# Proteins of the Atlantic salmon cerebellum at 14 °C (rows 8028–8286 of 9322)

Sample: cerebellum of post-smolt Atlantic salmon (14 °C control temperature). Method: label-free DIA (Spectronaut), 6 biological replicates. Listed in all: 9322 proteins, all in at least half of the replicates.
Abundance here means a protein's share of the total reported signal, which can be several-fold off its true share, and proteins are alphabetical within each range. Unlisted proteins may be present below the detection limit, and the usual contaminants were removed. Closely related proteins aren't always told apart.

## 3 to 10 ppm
AGT2 (Alanine--glyoxylate aminotransferase 2, mitochondrial); ap2a (Transcription factor AP-2-alpha); app (Amyloid-beta A4 protein); ARL8B (ADP-ribosylation factor-like protein 8B); asb1 (Ankyrin repeat and SOCS box protein 1); ate1 (Arginyl-tRNA--protein transferase 1); BPI (Bactericidal permeability-increasing protein); CCD75 (G patch domain-containing protein 11); clcb (Clathrin light chain); cssa24h9orf64 (Queuosine salvage protein); cssa25h2orf49 (Ashwin); CTBP2 (C-terminal-binding protein 2); cyth3 (Cytohesin-3); dmtn (Dematin isoform X1).
DNJC1 (DnaJ homolog subfamily C member 1); DPOD1 (DNA polymerase); efnb2 (Ephrin-B2); eif4e3 (Eukaryotic translation initiation factor 4E type 3); elac1 (Zinc phosphodiesterase ELAC protein 1); F110B (Protein FAM110B); fam234a (Protein ITFG3 isoform X1); fis1 (Mitochondrial fission 1 protein); GCP2 (Gamma-tubulin complex component); gucy1a2 (guanylate cyclase); guk1 (guanylate kinase); hecw2 (HECT-type E3 ubiquitin transferase); HIG1A (HIG1 domain family member 1A); inadl (InaD-like protein isoform X1).
ing5 (Inhibitor of growth protein); ints7 (Integrator complex subunit 7); kdelc1 (KDEL motif-containing protein 1); LOC100136541 (ISG15-like protein); LOC100136563 (Protein AMBP); LOC100195551 (protein-histidine N-methyltransferase); LOC100380654 (Periostin); LOC100380707 (ubiquitinyl hydrolase 1); LOC100380746 (Eukaryotic translation initiation factor 4 gamma 1); LOC106560561 (Hemicentin-1-like isoform X1); LOC106561215 (Inosine-5'-monophosphate dehydrogenase); LOC106561917 (Oxidoreductase HTATIP2-like); LOC106561971 (Anoctamin); LOC106562098 (Myotubularin-related protein 13-like isoform X1).
LOC106562348 (Serine/threonine-protein kinase ULK3); LOC106562755 (Ras-related protein Rab-11A-like); LOC106563020 (TNF receptor-associated factor); LOC106563032 (Synaptic vesicle glycoprotein 2C-like); LOC106563126 (Niban-like protein 1); LOC106563131 (alpha-1,2-Mannosidase); LOC106563232 (Erythrocyte band 7 integral membrane protein-like); LOC106563640 (Defense protein Hdd11); LOC106563852 (Protein furry homolog); LOC106563911 (Protein kinase C beta type-like); LOC106564265 (DnaJ homolog subfamily B member 1-like); LOC106564498 (AP-1 complex subunit mu-2-like); LOC106565335 (Calcium/calmodulin-dependent protein kinase type 1-like); LOC106565416 (Synaptotagmin-6-like).
LOC106565561 (Protein transport protein Sec61 subunit alpha isoform B); LOC106565652 (Cadherin EGF LAG seven-pass G-type receptor 2-like isoform X1); LOC106565713 (SLIT-ROBO Rho GTPase-activating protein 2-like isoform X1); LOC106565889 (Endothelin-converting enzyme 1-like isoform X1); LOC106565929 (Zinc finger protein 618-like isoform X1); LOC106566198 (Podocalyxin-like protein 2); LOC106566251 (Stabilin-1-like); LOC106566817 (receptor protein-tyrosine kinase); LOC106566856 (Succinate dehydrogenase [ubiquinone] iron-sulfur subunit, mitochondrial); LOC106566906 (Protein-glutamine gamma-glutamyltransferase 2-like); LOC106566979 (Copine-9-like isoform X1); LOC106567380 (GPI transamidase component PIG-T-like isoform X1); LOC106567583 (Cullin-5-like isoform X1); LOC106567856 (Transcription initiation factor TFIID subunit).
LOC106567863 (Ribonucleoside-diphosphate reductase); LOC106568029 (60S ribosomal protein L36a-like); LOC106568224 (Homeobox-containing protein 1-like isoform X1); LOC106568316 (Mitotic-spindle organizing protein 2-like isoform X1); LOC106568460 (Zinc finger protein 462-like isoform X1); LOC106568669 (ATP-binding cassette sub-family F member 2-like); LOC106568944 (Regulator of nonsense transcripts 1 isoform X1); LOC106568983 (RNA polymerase II subunit B1 CTD phosphatase RPAP2 homolog); LOC106569223 (Catenin delta-2-like isoform X1); LOC106569555 (Transcriptional repressor p66 alpha-like isoform X1); LOC106570443 (Chloride channel CLIC-like protein 1); LOC106570679 (Uncharacterized protein LOC106570679 isoform X1); LOC106570778 (Protein FAM91A1-like); LOC106571109 (Cholesterol 24-hydroxylase-like isoform X1).
LOC106571209 (Ectonucleotide pyrophosphatase/phosphodiesterase family member 3-like); LOC106571326 (NADH dehydrogenase [ubiquinone] 1 alpha subcomplex assembly factor 4); LOC106571394 (Plasminogen); LOC106571636 (BTB/POZ domain-containing protein 9); LOC106571929 (Opioid growth factor receptor-like); LOC106572098 (Uncharacterized protein si:dkey-32e6.3 isoform X1); LOC106572102 (Laminin subunit beta-2-like isoform X1); LOC106572259 (Protein bassoon-like isoform X1); LOC106572314 (Calcium/calmodulin-dependent protein kinase type 1B-like isoform X1); LOC106572606 (Junctophilin); LOC106572701 (adenylate cyclase); LOC106572842 (Copine-8-like); LOC106572986 (Secretagogin); LOC106573060 (Probable 2-oxoglutarate dehydrogenase E1 component DHKTD1, mitochondrial).
LOC106573211 (F-box/LRR-repeat protein 14-like); LOC106573238 (Metallophosphoesterase MPPED2-like); LOC106574230 (WD repeat, SAM and U-box domain-containing protein 1); LOC106574783 (Leucine-rich repeat flightless-interacting protein 2-like isoform X1); LOC106575993 (TBC1 domain family member 22B-like isoform X1); LOC106576037 (UPF0606 protein KIAA1549-like); LOC106576559 (Protein piccolo-like); LOC106576880 (Inactive tyrosine-protein kinase 7-like); LOC106577213 (Testican-2-like isoform X1); LOC106577335 (Ryanodine receptor 2-like); LOC106577658 (Neuralized-like protein 4 isoform X1); LOC106577698 (Neuroligin-1-like); LOC106577864 (Chloride channel protein); LOC106578147 (Dysferlin-like).
LOC106578613 (HECT-type E3 ubiquitin transferase); LOC106578631 (Uncharacterized protein isoform X1); LOC106578844 (RPE-retinal G protein-coupled receptor-like); LOC106578918 (Uncharacterized protein LOC106578918); LOC106579406 (Serine/threonine-protein kinase TAO2-like isoform X1); LOC106579475 (Thyroid hormone receptor-associated protein 3); LOC106579853 (Bridging integrator 3-like); LOC106579929 (4-hydroxyphenylpyruvate dioxygenase); LOC106580156 (Drebrin-like protein B); LOC106580513 (Tetraspanin-15-like isoform X1); LOC106580634 (Arf-GAP with coiled-coil, ANK repeat and PH domain-containing protein); LOC106581095 (G protein-activated inward rectifier potassium channel 4); LOC106581194 (5'-nucleotidase); LOC106581227 (Sialate O-acetylesterase-like).
LOC106581345 (Protocadherin Fat 3-like); LOC106581533 (T-lymphoma invasion and metastasis-inducing protein 1-like); LOC106582145 (GA-binding protein alpha chain-like); LOC106582153 (Sentrin-specific protease 7-like isoform X1); LOC106582237 (Interferon-induced guanylate-binding protein 1-like isoform X1); LOC106582386 (N-myc-interactor-like); LOC106582635 (DNA repair protein XRCC1-like); LOC106583492 (Transmembrane protein 263-like isoform X1); LOC106583964 (Prothymosin alpha-A-like isoform X1); LOC106584009 (Myomegalin-like isoform X1); LOC106584072 (Desmoplakin-like isoform X1); LOC106584472 (Pseudouridylate synthase 7 homolog isoform X1); LOC106584638 (Tripartite motif-containing protein 16-like protein); LOC106585087 (Ankyrin repeat and LEM domain-containing protein 2-like).
LOC106585103 (hexokinase); LOC106585618 (Trans-Golgi network integral membrane protein 2-like isoform X1); LOC106586256 (Disintegrin and metalloproteinase domain-containing protein 23-like isoform X1); LOC106586420 (Sterol 26-hydroxylase, mitochondrial-like); LOC106586907 (Neuropathy target esterase-like isoform X1); LOC106587491 (Centriole, cilia and spindle-associated protein-like); LOC106588707 (Serine/threonine-protein phosphatase 1 regulatory subunit 10); LOC106588963 (Heat shock factor protein 1-like isoform X1); LOC106589217 (Ras-related protein Rab-26-like); LOC106589352 (MMS19 nucleotide excision repair protein); LOC106589364 (Glutamate receptor); LOC106589436 (MICAL-like protein 1 isoform X1); LOC106589513 (C-Jun-amino-terminal kinase-interacting protein 4-like isoform X1); LOC106590200 (ADP-ribosyl cyclase/cyclic ADP-ribose hydrolase).
LOC106590278 (Amine oxidase); LOC106590901 (Protein phosphatase 1F-like); LOC106591182 (HEAT repeat-containing protein 5B-like isoform X1); LOC106591762 (Mucin-17-like); LOC106592035 (TNF receptor-associated factor 6-like); LOC106592674 (Zinc finger protein 330); LOC106594619 (Microtubule-associated protein 2-like); LOC106594890 (Vacuolar protein sorting-associated protein 8 homolog); LOC106595429 (Cdc42-interacting protein 4 homolog isoform X1); LOC106595956 (Exocyst complex component 6-like); LOC106596339 (Pyridoxal-dependent decarboxylase domain-containing protein 1-like isoform X2); LOC106600572 (Calmodulin-regulated spectrin-associated protein 2-like isoform X1); LOC106600860 (MAGUK p55 subfamily member 2-like isoform X1); LOC106600995 (C-type mannose receptor 2-like isoform X1).
LOC106601025 (Signal transducer and activator of transcription); LOC106601228 (Casein kinase I isoform epsilon); LOC106601330 (Protein Hook homolog 2-like isoform X1); LOC106601417 (Cerebellar degeneration-related protein 2-like); LOC106601810 (Transducin beta-like protein 3); LOC106602049 (Stonustoxin subunit beta-like); LOC106602440 (Calmin-like); LOC106602765 (F-box only protein 41-like); LOC106602776 (NAD(P)(+)--arginine ADP-ribosyltransferase); LOC106602941 (Serine/threonine-protein kinase 26-like isoform X2); LOC106603097 (Voltage-gated potassium channel subunit beta-2-like isoform X1); LOC106603536 (Microtubule-associated protein 6 homolog isoform X1); LOC106603772 (Protein EMSY-like isoform X1); LOC106604379 (Retinoic acid receptor responder protein 3-like).
LOC106604535 (Follistatin-related protein 5-like isoform X1); LOC106604583 (Leukocyte cell-derived chemotaxin-2-like isoform X1); LOC106604770 (Tubulin--tyrosine ligase-like isoform X1); LOC106604910 (Stress-activated protein kinase JNK); LOC106605038 (Ubiquinone biosynthesis O-methyltransferase, mitochondrial); LOC106605105 (Cytochrome P450 4B1-like isoform X1); LOC106605293 (Nuclear receptor subfamily 2 group F member 5); LOC106605397 (receptor protein-tyrosine kinase); LOC106606230 (Rho GDP-dissociation inhibitor 2-like); LOC106606261 (protein-ribulosamine 3-kinase); LOC106606431 (Metalloproteinase inhibitor 2-like); LOC106606927 (Glutamate receptor ionotropic, NMDA 2C-like isoform X1); LOC106607118 (RNA helicase); LOC106607126 (Heme-binding protein 1-like).
LOC106608299 (Dihydrolipoyllysine-residue succinyltransferase component of 2-oxoglutarate dehydrogenase complex, mitochondrial); LOC106608368 (Neuroblastoma-amplified sequence-like); LOC106609199 (Neural Wiskott-Aldrich syndrome protein-like isoform X1); LOC106609515 (AT-rich interactive domain-containing protein 2-like isoform X1); LOC106609517 (Sodium-coupled neutral amino acid transporter 2-like isoform X1); LOC106610194 (Lipopolysaccharide-responsive and beige-like anchor protein); LOC106610282 (Ras GTPase-activating protein-binding protein 2-like isoform X1); LOC106611008 (Protein Z-dependent protease inhibitor-like); LOC106611118 (Syntaxin-binding protein 6-like isoform X1); LOC106611138 (Protein phosphatase 1 regulatory subunit 21); LOC106611765 (Forkhead box protein O4-like); LOC106612109 (Muscleblind-like protein 3 isoform X1); LOC106612271 (Uncharacterized protein pld7 isoform X1); LOC106612443 (ATP-dependent RNA helicase SUPV3L1, mitochondrial).
LOC106612791 (Synergin gamma-like isoform X1); LOC106612876 (Periostin-like isoform X1); LOC106613490 (Arf-GAP with coiled-coil, ANK repeat and PH domain-containing protein); LOC106613715 (Mitochondrial import inner membrane translocase subunit TIM44); LOC106613903 (Torsin-1A-like); LOC106613933 (Phospholipid-transporting ATPase); LOC106613940 (Dedicator of cytokinesis protein 1-like); LOC106613950 (Importin-13); marh5 (E3 ubiquitin-protein ligase MARCH5 isoform X1); mcm3ap (Germinal-center associated nuclear protein); mic1 (MIC1 protein isoform X1); MK03 (Mitogen-activated protein kinase); MMAC (Cyanocobalamin reductase / alkylcobalamin dealkylase); myo6 (Unconventional myosin-VI).
ncor1 (Nuclear receptor corepressor 1 isoform X1); ndufaf2 (Mimitin, mitochondrial); nek7 (Serine/threonine-protein kinase Nek7 isoform X1); nek9 (Serine/threonine-protein kinase Nek9); nisch (Nischarin); nol6 (Nucleolar protein 6); ntmt1 (N-terminal Xaa-Pro-Lys N-methyltransferase 1 isoform X1); NXNL2 (Nucleoredoxin-like protein 2); P4HA2 (procollagen-proline 4-dioxygenase); parp2 (Poly [ADP-ribose] polymerase); PCID2 (PCI domain-containing protein 2); PGAM5 (Phosphoglycerate mutase family member 5); PPB (Alkaline phosphatase); ppcdc (Phosphopantothenoylcysteine decarboxylase).
PSMB10 (Proteasome subunit beta); pvrl1 (Nectin-1); RAB31 (Ras-related protein Rab-31); rl15 (Ribosomal protein L15); RL37A (60S ribosomal protein L37a); RM30 (39S ribosomal protein L30, mitochondrial); rps6kc1 (Ribosomal protein S6 kinase delta-1); RRAGA (Ras-related GTP-binding protein); scamp1 (Secretory carrier-associated membrane protein); sirt6 (NAD-dependent protein deacetylase sirtuin-6 isoform X1); tep1 (Telomerase protein component 1); th (Tyrosine 3-monooxygenase); tmf1 (TATA element modulatory factor isoform X1); TOP3B (DNA topoisomerase).
tp53rk (non-specific serine/threonine protein kinase); trmt13 (tRNA:m(4)X modification enzyme TRM13); ttc37 (Tetratricopeptide repeat protein 37); ttc38 (Tetratricopeptide repeat protein 38); ubap2 (Ubiquitin-associated protein 2 isoform X1); wdfy3 (WD repeat and FYVE domain-containing protein 3); zhx3 (Zinc fingers and homeoboxes protein 3).